# Chlorocebus sabaeus PSMD2 26S proteasome non-ATPase regulatory subunit 2

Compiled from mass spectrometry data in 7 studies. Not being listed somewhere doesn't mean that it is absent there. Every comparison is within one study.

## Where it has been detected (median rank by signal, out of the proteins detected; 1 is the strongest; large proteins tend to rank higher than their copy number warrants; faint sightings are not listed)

  COS-7 cells	no. 370 of 7900 (1 study)
  Vero E6 cells (Chlorocebus sabaeus with Severe acute respiratory syndrome coronavirus 2)	no. 240 of 2900 (6 studies, 190 to 1700)
  Vero E6 cells	no. 1000 of 5100 (2 studies, 210 to 1800)